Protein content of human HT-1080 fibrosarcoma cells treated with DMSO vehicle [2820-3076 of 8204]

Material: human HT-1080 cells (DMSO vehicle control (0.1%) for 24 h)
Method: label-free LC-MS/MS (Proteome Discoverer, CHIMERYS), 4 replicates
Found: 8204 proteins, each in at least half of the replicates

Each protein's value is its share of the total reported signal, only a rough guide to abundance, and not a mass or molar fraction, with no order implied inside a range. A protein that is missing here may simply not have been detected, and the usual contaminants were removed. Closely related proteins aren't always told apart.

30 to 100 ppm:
ABCB6 (ATP-binding cassette sub-family B member 6)
ABR (Active breakpoint cluster region-related protein)
ACAA1 (3-ketoacyl-CoA thiolase, peroxisomal)
ACAD8 (Isobutyryl-CoA dehydrogenase, mitochondrial)
ACOT13 (Acyl-coenzyme A thioesterase 13)
ACOX3 (Peroxisomal acyl-coenzyme A oxidase 3)
ADGRE5 (Adhesion G protein-coupled receptor E5)
ADPGK (ADP-dependent glucokinase)
AGFG1 (Arf-GAP domain and FG repeat-containing protein 1)
AGO2 (Protein argonaute-2)
AHCYL1 (S-adenosylhomocysteine hydrolase-like protein 1)
AKAP17A (A-kinase anchor protein 17A)
AKAP8L (A-kinase anchor protein 8-like)
ANO10 (Anoctamin-10)
ARF5 (ADP-ribosylation factor 5)
ARFGEF1 (Brefeldin A-inhibited guanine nucleotide-exchange protein 1)
ARHGAP35 (Rho GTPase-activating protein 35)
ARMC6 (Armadillo repeat-containing protein 6)
BAG5 (BAG family molecular chaperone regulator 5)
BDH1 (D-beta-hydroxybutyrate dehydrogenase, mitochondrial)
BIN1 (Myc box-dependent-interacting protein 1)
BLVRB (Flavin reductase (NADPH))
BRAT1 (Integrator complex assembly factor BRAT1)
BRCC3 (Lys-63-specific deubiquitinase BRCC36)
BUB1B (Mitotic checkpoint serine/threonine-protein kinase BUB1 beta)
C11orf68 (UPF0696 protein C11orf68)
CAP2 (Adenylyl cyclase-associated protein 2)
CARS2 (Probable cysteine--tRNA ligase, mitochondrial)
CASP3 (Caspase-3)
CC2D1A (Coiled-coil and C2 domain-containing protein 1A)
CCDC25 (Coiled-coil domain-containing protein 25)
CD276 (CD276 antigen)
CD81 (CD81 antigen)
CDC42BPA (Serine/threonine-protein kinase MRCK alpha)
CDC42EP1 (Cdc42 effector protein 1)
CDK4 (Cyclin-dependent kinase 4)
CDK5RAP2 (CDK5 regulatory subunit-associated protein 2)
CENPB (Major centromere autoantigen B)
CENPC (Centromere protein C)
CHST14 (Carbohydrate sulfotransferase 14)
CNOT2 (CCR4-NOT transcription complex subunit 2)
CNOT3 (CCR4-NOT transcription complex subunit 3)
COPG2 (Coatomer subunit gamma-2)
COX17 (Cytochrome c oxidase copper chaperone)
CPS1 (Carbamoyl-phosphate synthase [ammonia], mitochondrial)
CWC27 (Spliceosome-associated protein CWC27 homolog)
CYP20A1 (Cytochrome P450 20A1)
DBI (Acyl-CoA-binding protein)
DCUN1D1 (DCN1-like protein 1)
DDX3Y (ATP-dependent RNA helicase DDX3Y)
DECR1 (2,4-dienoyl-CoA reductase [(3E)-enoyl-CoA-producing], mitochondrial)
DHFR (Dihydrofolate reductase)
DHX33 (ATP-dependent RNA helicase DHX33)
DMAP1 (DNA methyltransferase 1-associated protein 1)
DNAJB12 (DnaJ homolog subfamily B member 12)
DNPEP (Aspartyl aminopeptidase)
DPY19L1 (Protein C-mannosyl-transferase DPY19L1)
ECT2 (Protein ECT2)
EEFSEC (Selenocysteine-specific elongation factor)
EFL1 (Elongation factor-like GTPase 1)
EIF2B2 (Translation initiation factor eIF2B subunit beta)
ELOVL1 (Very long chain fatty acid elongase 1)
EMC4 (ER membrane protein complex subunit 4)
ENPP1 (Ectonucleotide pyrophosphatase/phosphodiesterase family member 1)
ERGIC3 (Endoplasmic reticulum-Golgi intermediate compartment protein 3)
EXOC1 (Exocyst complex component 1)
EXOSC5 (Exosome complex component RRP46)
EXTL3 (Exostosin-like 3)
FADS1 (Acyl-CoA (8-3)-desaturase)
FAM114A2 (Protein FAM114A2)
FAM184B (Protein FAM184B)
FAM50A (Protein FAM50A)
FBXL12 (F-box/LRR-repeat protein 12)
FECH (Ferrochelatase, mitochondrial)
FKBP15 (FK506-binding protein 15)
FYTTD1 (UAP56-interacting factor)
GET4 (Golgi to ER traffic protein 4 homolog)
GLE1 (mRNA export factor GLE1)
GMPR2 (GMP reductase 2)
GNB4 (Guanine nucleotide-binding protein subunit beta-4)
GNL3L (Guanine nucleotide-binding protein-like 3-like protein)
GRIPAP1 (GRIP1-associated protein 1)
GTF3C2 (General transcription factor 3C polypeptide 2)
GTPBP1 (GTP-binding protein 1)
HSDL1 (Inactive hydroxysteroid dehydrogenase-like protein 1)
HTRA2 (Serine protease HTRA2, mitochondrial)
IER3IP1 (Immediate early response 3-interacting protein 1)
INPP5F (Phosphatidylinositide phosphatase SAC2)
INPPL1 (Phosphatidylinositol 3,4,5-trisphosphate 5-phosphatase 2)
INTS2 (Integrator complex subunit 2)
IRF2BP2 (Interferon regulatory factor 2-binding protein 2)
ISOC1 (Isochorismatase domain-containing protein 1)
IST1 (IST1 homolog)
KDSR (3-ketodihydrosphingosine reductase)
KIRREL1 (Kin of IRRE-like protein 1)
LCLAT1 (Lysocardiolipin acyltransferase 1)
LEO1 (RNA polymerase-associated protein LEO1)
LIN7C (Protein lin-7 homolog C)
LPCAT2 (Lysophosphatidylcholine acyltransferase 2)
LSM4 (U6 snRNA-associated Sm-like protein LSm4)
LYN (Tyrosine-protein kinase Lyn)
LYRM7 (Complex III assembly factor LYRM7)
MAN1B1 (Endoplasmic reticulum mannosyl-oligosaccharide 1,2-alpha-mannosidase)
MAP7D3 (MAP7 domain-containing protein 3)
MARCHF5 (E3 ubiquitin-protein ligase MARCHF5)
MBD2 (Methyl-CpG-binding domain protein 2)
MCAT (Malonyl-CoA-acyl carrier protein transacylase, mitochondrial)
MED1 (Mediator of RNA polymerase II transcription subunit 1)
MED17 (Mediator of RNA polymerase II transcription subunit 17)
MED24 (Mediator of RNA polymerase II transcription subunit 24)
MEMO1 (Protein MEMO1)
MFAP1 (Microfibrillar-associated protein 1)
MGAT2 (Alpha-1,6-mannosyl-glycoprotein 2-beta-N-acetylglucosaminyltransferase)
MIA2 (Melanoma inhibitory activity protein 2)
MINPP1 (Multiple inositol polyphosphate phosphatase 1)
MMP15 (Matrix metalloproteinase-15)
MORC3 (MORC family CW-type zinc finger protein 3)
MPC2 (Mitochondrial pyruvate carrier 2)
MPI (Mannose-6-phosphate isomerase)
MPZL1 (Myelin protein zero-like protein 1)
MRPL17 (Large ribosomal subunit protein bL17m)
MRPL2 (Large ribosomal subunit protein uL2m)
MRPL21 (Large ribosomal subunit protein bL21m)
MRPL23 (Large ribosomal subunit protein uL23m)
MRPL53 (Large ribosomal subunit protein mL53)
MRPL9 (Large ribosomal subunit protein bL9m)
MRPS17 (Small ribosomal subunit protein uS17m)
MRPS30 (Large ribosomal subunit protein mL65)
MRPS6 (Small ribosomal subunit protein bS6m)
MSH3 (DNA mismatch repair protein Msh3)
MTERF3 (Transcription termination factor 3, mitochondrial)
MTIF2 (Translation initiation factor IF-2, mitochondrial)
MYH14 (Myosin-14)
NAA35 (N-alpha-acetyltransferase 35, NatC auxiliary subunit)
NADK2 (NAD kinase 2, mitochondrial)
NAPG (Gamma-soluble NSF attachment protein)
NBEAL2 (Neurobeachin-like protein 2)
NCBP2 (Nuclear cap-binding protein subunit 2)
NCOR1 (Nuclear receptor corepressor 1)
NECAP2 (Adaptin ear-binding coat-associated protein 2)
NECTIN3 (Nectin-3)
NEFL (Neurofilament light polypeptide)
NF2 (Merlin)
NFIC (Nuclear factor 1 C-type)
NOP53 (Ribosome biogenesis protein NOP53)
NR2C2 (Nuclear receptor subfamily 2 group C member 2)
NSMCE3 (Non-structural maintenance of chromosomes element 3 homolog)
NSUN5 (28S rRNA (cytosine-C(5))-methyltransferase)
NUDCD2 (NudC domain-containing protein 2)
NUDT1 (Oxidized purine nucleoside triphosphate hydrolase)
NVL (Nuclear valosin-containing protein-like)
ODR4 (Protein odr-4 homolog)
ORC2 (Origin recognition complex subunit 2)
ORC4 (Origin recognition complex subunit 4)
OSGEP (tRNA N6-adenosine threonylcarbamoyltransferase)
PACS1 (Phosphofurin acidic cluster sorting protein 1)
PAXBP1 (PAX3- and PAX7-binding protein 1)
PCCB (Propionyl-CoA carboxylase beta chain, mitochondrial)
PGP (Glycerol-3-phosphate phosphatase)
PIBF1 (Progesterone-induced-blocking factor 1)
POGLUT1 (Protein O-glucosyltransferase 1)
POLR1D (DNA-directed RNA polymerases I and III subunit RPAC2)
POLR2L (DNA-directed RNA polymerases I, II, and III subunit RPABC5)
PPFIA1 (Liprin-alpha-1)
PPIL2 (RING-type E3 ubiquitin-protein ligase PPIL2)
PPIL3 (Peptidyl-prolyl cis-trans isomerase-like 3)
PRAF2 (PRA1 family protein 2)
PRC1 (Protein regulator of cytokinesis 1)
PREB (Guanine nucleotide-exchange factor SEC12)
PRORP (Mitochondrial ribonuclease P catalytic subunit)
PTPN2 (Tyrosine-protein phosphatase non-receptor type 2)
PUS1 (Pseudouridylate synthase 1 homolog)
PWP1 (Periodic tryptophan protein 1 homolog)
QPCTL (Glutaminyl-peptide cyclotransferase-like protein)
RAB12 (Ras-related protein Rab-12)
RACGAP1 (Rac GTPase-activating protein 1)
RAD18 (E3 ubiquitin-protein ligase RAD18)
RBFOX2 (RNA binding protein fox-1 homolog 2)
RBM15B (Putative RNA-binding protein 15B)
RBM5 (RNA-binding protein 5)
RDH13 (Retinol dehydrogenase 13)
REXO4 (RNA exonuclease 4)
RFT1 (Man(5)GlcNAc(2)-PP-dolichol translocation protein RFT1)
RHOT1 (Mitochondrial Rho GTPase 1)
RMND1 (Required for meiotic nuclear division protein 1 homolog)
RPP38 (Ribonuclease P protein subunit p38)
SAAL1 (Protein SAAL1)
SAMHD1 (Deoxynucleoside triphosphate triphosphohydrolase SAMHD1)
SCYL1 (N-terminal kinase-like protein)
SDCBP (Syntenin-1)
SEC24D (Protein transport protein Sec24D)
SELENOO (Protein adenylyltransferase SelO, mitochondrial)
SEPHS1 (Selenide, water dikinase 1)
SETD3 (Actin-histidine N-methyltransferase)
SF3B5 (Splicing factor 3B subunit 5)
SHC1 (SHC-transforming protein 1)
SLC2A3 (Solute carrier family 2, facilitated glucose transporter member 3)
SLFN5 (Schlafen family member 5)
SMN1 (Survival motor neuron protein)
SMTN (Smoothelin)
SNX12 (Sorting nexin-12)
SNX9 (Sorting nexin-9)
SOD2 (Superoxide dismutase [Mn], mitochondrial)
SORBS2 (Sorbin and SH3 domain-containing protein 2)
SORL1 (Sortilin-related receptor)
SP100 (Nuclear autoantigen Sp-100)
SPRYD7 (SPRY domain-containing protein 7)
SREK1 (Splicing regulatory glutamine/lysine-rich protein 1)
STAT6 (Signal transducer and activator of transcription 6)
STAU2 (Double-stranded RNA-binding protein Staufen homolog 2)
STING1 (Stimulator of interferon genes protein)
SUZ12 (Polycomb protein SUZ12)
SVIL (Supervillin)
TAB1 (TGF-beta-activated kinase 1 and MAP3K7-binding protein 1)
TAX1BP3 (Tax1-binding protein 3)
TBC1D5 (TBC1 domain family member 5)
TBCC (Tubulin-specific chaperone C)
TBCD (Tubulin-specific chaperone D)
TBK1 (Serine/threonine-protein kinase TBK1)
TCAF1 (TRPM8 channel-associated factor 1)
THADA (tRNA (32-2'-O)-methyltransferase regulator THADA)
THNSL1 (Threonine synthase-like 1)
THUMPD3 (tRNA (guanine(6)-N(2))-methyltransferase THUMP3)
TMEM201 (Transmembrane protein 201)
TNFRSF10B (Tumor necrosis factor receptor superfamily member 10B)
TRAPPC3 (Trafficking protein particle complex subunit 3)
TSNAX (Translin-associated protein X)
TSPAN14 (Tetraspanin-14)
TST (Thiosulfate sulfurtransferase)
UBAC2 (Ubiquitin-associated domain-containing protein 2)
UBE2H (Ubiquitin-conjugating enzyme E2 H)
UBE4B (Ubiquitin conjugation factor E4 B)
UBL5 (Ubiquitin-like protein 5)
UBR7 (Putative E3 ubiquitin-protein ligase UBR7)
UFSP2 (Ufm1-specific protease 2)
USP48 (Ubiquitin carboxyl-terminal hydrolase 48)
VARS2 (Valine--tRNA ligase, mitochondrial)
VKORC1L1 (Vitamin K epoxide reductase complex subunit 1-like protein 1)
VPS16 (Vacuolar protein sorting-associated protein 16 homolog)
VPS18 (Vacuolar protein sorting-associated protein 18 homolog)
VPS33B (Vacuolar protein sorting-associated protein 33B)
WASF2 (Actin-binding protein WASF2)
WDFY1 (WD repeat and FYVE domain-containing protein 1)
WFS1 (Wolframin)
WTAP (Pre-mRNA-splicing regulator WTAP)
XPNPEP3 (Xaa-Pro aminopeptidase 3)
XRCC1 (DNA repair protein XRCC1)
YIF1B (Protein YIF1B)
YIPF3 (Protein YIPF3)
YIPF4 (Protein YIPF4)
YJU2 (Splicing factor YJU2)
YTHDF2 (YTH domain-containing family protein 2)
ZBTB38 (Zinc finger and BTB domain-containing protein 38)
ZFC3H1 (Zinc finger C3H1 domain-containing protein)
ZNF189 (Zinc finger protein 189)
ZNF512 (Zinc finger protein 512)
ZNF609 (Zinc finger protein 609)